**Small ribosomal subunit protein eS25w (RPS25E), Arabidopsis thaliana**

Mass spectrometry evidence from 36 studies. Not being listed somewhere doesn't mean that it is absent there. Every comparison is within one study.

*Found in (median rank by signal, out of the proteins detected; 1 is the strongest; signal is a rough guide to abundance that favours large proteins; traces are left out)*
• whole plant: no. 290 of 4600 (2 studies, 220 to 360)
• embryo: no. 370 of 1900 (1 study)
• seed: no. 840 of 7800 (1 study)
• seedling (Arabidopsis thaliana with Actinacidiphila bryophytorum): no. 490 of 2400 (1 study)
• seedling: no. 670 of 4000 (13 studies, middle half 560 to 1400)
• seedling (Arabidopsis thaliana with Actinacidiphila cocklensis): no. 600 of 2400 (1 study)
• root: no. 1100 of 6600 (5 studies, 110 to 3500)
• leaf: no. 730 of 2900 (6 studies, 550 to 1300)
• rosette: no. 1100 of 3800 (3 studies, 210 to 1200)
• shoot: no. 1500 of 5200 (4 studies, 150 to 3300)

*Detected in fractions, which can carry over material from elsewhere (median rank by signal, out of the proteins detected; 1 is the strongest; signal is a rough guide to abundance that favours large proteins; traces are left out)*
• leaf, cell wall: no. 320 of 2300 (1 study)

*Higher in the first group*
• cold (5 °C, 7 days) at low light vs 20 °C at standard light, both with dexamethasone [leaves of hydroponically grown Arabidopsis thaliana plants carrying dexamethasone-inducible HvCKX2 (DEX:CKX)]: 5.3x

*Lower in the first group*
• bpg2 mutant with heterozygous uS10c deletion vs wild type [3-day-old Arabidopsis thaliana seedlings]: 1.9x (n=3)
• 150 mM NaCl for 2 days vs untreated, in Col-0 [seedlings of Arabidopsis thaliana Col-0]: 5.7x (n=3)
• 150 mM NaCl for 2 days vs untreated, in bes1-D [seedlings of Arabidopsis thaliana bes1-D mutant]: 2.9x (n=3)
• nitrogen starvation vs control with nitrogen, in atg7 knockout [Arabidopsis thaliana plants]: 1.5x (n=4)

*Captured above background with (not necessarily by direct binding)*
• NRPD1-3xFLAG pull-down vs nrpd1-3 mutant without tag [anti-FLAG pull-downs from flowers of Arabidopsis thaliana]: 7.8x (n=3)
• YFP-RH3 pull-down vs untransformed control, Pst DC3000 hrcC- inoculated [anti-GFP pull-downs from leaves of adult Arabidopsis thaliana plants inoculated with Pseudomonas syringae pv. tomato DC3000 hrcC-]: 3.7x (n=3)
• YFP-RH3 pull-down vs untransformed control, Pst DC3000 (HopZ1a) inoculated [anti-GFP pull-downs from leaves of adult Arabidopsis thaliana plants inoculated with Pseudomonas syringae pv. tomato DC3000 (HopZ1a)]: 3.2x (n=3)
• RPL18 pull-down vs Col-0 control [immunoprecipitates from total extracts of Arabidopsis thaliana seedlings]: quantified only in RPL18 IP (n=2)
• RPL18 pull-down vs Col-0 control [immunoprecipitates from mitochondria-enriched fractions of Arabidopsis thaliana seedlings]: quantified only in RPL18 IP (n=2)
• SR45-TurboID vs TurboID-YFP control [streptavidin pull-downs from 10-day-old Arabidopsis thaliana seedlings]: 3.3x (n=3)